Atp13a3, Polyamine-transporting ATPase 13A3, Mus musculus [Q5XF89]

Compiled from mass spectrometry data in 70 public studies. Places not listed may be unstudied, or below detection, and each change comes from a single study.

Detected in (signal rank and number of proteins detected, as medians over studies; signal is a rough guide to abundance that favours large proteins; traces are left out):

  Hepa 1-6 cells: no. 590 of 7800 (1 study)
  blood progenitor cells: no. 2100 of 8300 (1 study)
  glomerular endothelial cells: no. 1700 of 4000 (1 study)
  lung adenocarcinoma cells: no. 2200 of 5500 (1 study)
  kidney glomerulus: no. 2900 of 8800 (1 study)
  MIN6 cells: no. 3000 of 8300 (1 study)
  B16-F10 cells: no. 2900 of 7400 (1 study)
  glomeruli: no. 3400 of 9700 (1 study)
  liver-recruited macrophages: no. 2400 of 4600 (1 study)
  Ba/F3 cells: no. 2800 of 5700 (1 study)
  podocytes: no. 3200 of 7400 (1 study)
  ML-1 cells: no. 3200 of 7100 (1 study)
  cortical astrocytes: no. 3300 of 6500 (1 study)
  lung: no. 4100 of 8200 (2 studies, 2200 to 6000)
  hepatoma cells: no. 4200 of 8600 (1 study)
  embryonic stem cells: no. 3800 of 6600 (2 studies, 2600 to 4900)
  embryonic fibroblasts: no. 4100 of 7300 (8 studies, middle half 3400 to 4300)
  N9 microglia: no. 3800 of 6300 (1 study)
  colon epithelial cells: no. 4400 of 7700 (1 study)
  bone marrow inflammatory monocytes: no. 4100 of 6700 (1 study)
  Neuro-2a cells: no. 4300 of 7200 (2 studies, 3700 to 4800)
  mIMCD3 cells: no. 3700 of 5500 (1 study)
  MH22a cells: no. 4000 of 6300 (1 study)
  cytotoxic T cells: no. 4100 of 6300 (2 studies, 3900 to 4200)
  primary myoblasts: no. 4000 of 6000 (1 study)
  NSC-34 cells: no. 4100 of 6300 (1 study)
  spinal cord macrophages: no. 4900 of 8400 (1 study)
  CD8+ T cells: no. 4700 of 7300 (6 studies, 3500 to 5400)
  lymph node T cells: no. 4600 of 7000 (1 study)
  muscle stem cells: no. 4600 of 6900 (1 study)
  pancreatic cancer cells: no. 4700 of 7100 (1 study)
  hippocampus: no. 5100 of 8400 (1 study)
  NIH-3T3 cells: no. 4700 of 6800 (1 study)
  IMG microglial cells: no. 5200 of 8100 (1 study)
  Th2 cells: no. 4800 of 7200 (2 studies, 4800 to 4900)
  liver: no. 5400 of 8600 (3 studies, 4600 to 6700)
  kidney: no. 6100 of 11000 (1 study)
  fibroblasts: no. 5500 of 7900 (1 study)
  bone marrow-derived macrophages: no. 5400 of 7800 (1 study)
  brain: no. 7300 of 11000 (1 study)

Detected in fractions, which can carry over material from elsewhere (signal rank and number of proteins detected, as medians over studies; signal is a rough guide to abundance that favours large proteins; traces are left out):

  M1 myeloid leukemia cells, cell surface: no. 57 of 800 (1 study)
  embryonic stem cells, cell surface: no. 190 of 1000 (1 study)
  B16-F1R2 cells, extracellular vesicles: no. 320 of 1500 (1 study)
  B16-F1 cells, extracellular vesicles: no. 330 of 1500 (1 study)

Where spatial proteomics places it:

  plasma membrane (UniProt gives recycling endosome membrane and early endosome membrane): E14TG2a cells

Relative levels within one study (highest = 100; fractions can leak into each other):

  glomerular endothelial cells 100
  blastocyst 100, morula 60, 8-cell embryo 49, late 1-cell embryo 32, down to MII oocytes 22
  fractions of 4T1 cells: 2800 g pellet 100, blebbisomes 74, large extracellular vesicles 59, motile vesicles 50, down to small extracellular vesicles 47

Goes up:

  8-cell embryo vs 4-cell embryo [mouse oocytes and preimplantation embryos]: 1.8-fold (n=3)
  TLR9 ligand added vs none, in wild-type B cells stimulated with anti-IgM and anti-CD40 [splenic CD23+ B cells from mice, purified and stimulated in vitro]: 1.5-fold (n=4)
  anti-CD40 + IL-4 (40 h) vs naive [B cells purified from lymph nodes of adult C57BL/6 mice]: quantified only in CD40 + IL-4 (n=3)
  anti-IgM + anti-CD40 (40 h) vs naive [B cells purified from lymph nodes of adult C57BL/6 mice]: quantified only in IgM + CD40 (n=3)
  anti-IgM + anti-CD40 + IL-4 (40 h) vs naive [B cells purified from lymph nodes of adult C57BL/6 mice]: quantified only in IgM + CD40 + IL-4 (n=3)
  anti-IgM + IL-4 (40 h) vs naive [B cells purified from lymph nodes of adult C57BL/6 mice]: quantified only in IgM + IL-4 (n=3)
  Zbed6 knockout vs wild type [C2C12 mouse myoblast cells]: 1.6-fold
  CD3/CD28 activation for 48 h vs non-stimulated, empty vector [primary CD4+ T cells from mice transduced with an empty vector]: 1.7-fold (n=4)
  CD3/CD28 stimulation for 48 h vs not stimulated, Foxk1 knockout [CD8+ T cells from wild-type mice]: 2.3-fold (n=4)
  sepsis-associated acute kidney injury vs sepsis without kidney injury, both 24 h after LPS [kidney of adult male C57BL/6 mice]: 2.5-fold (n=6)
  ischemia-reperfusion injury vs sham, both on methionine-deprived diet [kidney of male mice]: 1.6-fold (n=3)
  IgE and IL-4 vs untreated [cultured primary mouse mast cells]: 1.6-fold (n=4)
  IgE and IL-33 vs untreated [cultured primary mouse mast cells]: 1.7-fold (n=4)
  IL-4 and IL-33 vs untreated [cultured primary mouse mast cells]: 2.7-fold (n=4)
  IgE, IL-4 and IL-33 vs untreated [cultured primary mouse mast cells]: 2.7-fold (n=4)
  zygotene vs leptotene spermatocytes [sorted male germ cells from mouse testis]: 2.2-fold (n=3)

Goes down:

  Myc knockout vs control [splenic follicular B cells from mice, sorted and activated in culture with anti-IgM and IL-4 for 24 h]: 1.6-fold (n=3)
  quizartinib (24 h) vs untreated [mouse Ba/F3 cells expressing FLT3-ITD with the insertion in the juxtamembrane domain]: 1.7-fold (n=4)
  4 weeks vs 1 week of age [spleen of C57BL/6J mice]: 1.7-fold (n=10)

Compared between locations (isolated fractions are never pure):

  mesangial cells vs endothelial cells [Mus musculus]: quantified only in endothelial (n=5)
  podocytes vs endothelial cells [Mus musculus]: quantified only in endothelial (n=5)
  TIS vs parental cell lysate [Mus musculus T-cell blasts]: 35-fold higher (n=3)
  exosomes vs parental cell lysate [Mus musculus T-cell blasts]: 11-fold higher (n=3)
  TIS vs parental cell lysate [Mus musculus T-cell blasts]: 13-fold higher (n=3)
  exosomes vs parental cell lysate [Mus musculus T-cell blasts]: 13-fold higher (n=3)

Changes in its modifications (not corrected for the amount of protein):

  S163 and/or S166 phosphorylation (Q5XF89): ruxolitinib and EPO vs EPO alone, wild-type JAK2 [mouse Ba/F3 pro-B cells expressing JAK2]: 1.7-fold higher (n=4)
  S163 and/or S166 phosphorylation (Q5XF89): MEK inhibitor vs DMSO [mouse Ba/F3 pro-B cells expressing JAK2 V617F]: quantified only in MEK inhibitor (n=4)
  S813 phosphorylation (Q5XF89): JAK2 V617F vs wild-type JAK2, both untreated [mouse Ba/F3 pro-B cells expressing JAK2]: quantified only in V617F untreated (n=4)
  S813 phosphorylation (Q5XF89): EPO vs untreated, wild-type JAK2 [mouse Ba/F3 pro-B cells expressing JAK2]: quantified only in WT EPO (n=4)
  S813 phosphorylation (Q5XF89): Ybx1 shRNA knockdown vs non-targeting shRNA [mouse Ba/F3 pro-B cells expressing JAK2 V617F]: 2-fold lower (n=4)